## Metabolites identified in fecal pellets of ApoE knockout mice (Mus musculus)

Fecal pellets from apolipoprotein E knockout mice, a standard model of high blood cholesterol and atherosclerosis, were extracted with aqueous methanol and analysed by liquid chromatography–tandem mass spectrometry on an Orbitrap instrument. Compounds were named by matching fragment spectra against reference libraries, so the list covers only molecules that matched confidently. Feces carry bile acids secreted by the liver and then reshaped by gut bacteria, along with diet- and microbe-derived small molecules.

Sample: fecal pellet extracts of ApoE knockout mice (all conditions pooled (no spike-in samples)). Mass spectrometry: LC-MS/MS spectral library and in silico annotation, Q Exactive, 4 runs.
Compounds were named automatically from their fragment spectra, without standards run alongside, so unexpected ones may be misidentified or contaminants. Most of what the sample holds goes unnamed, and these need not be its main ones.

compound,runs seen in
12-Ketolithocholic acid,4/4
Lithocholic acid,4/4
Lumichrome,4/4
Pantothenic acid,4/4
Tyrosyl-proline,4/4
Valylproline,4/4
Glycerophosphocholine,3/4
Riboflavin,3/4
Taurolithocholic acid,2/4

Lithocholic acid and 12-ketolithocholic acid are secondary bile acids made when gut bacteria remove the 7-hydroxyl group from primary bile acids, and taurolithocholic acid is a taurine-conjugated form of lithocholic acid. Riboflavin appears together with lumichrome, a breakdown product that forms from it by light or bacterial degradation. The dipeptides tyrosyl-proline and valylproline likely come from protein digestion in the gut.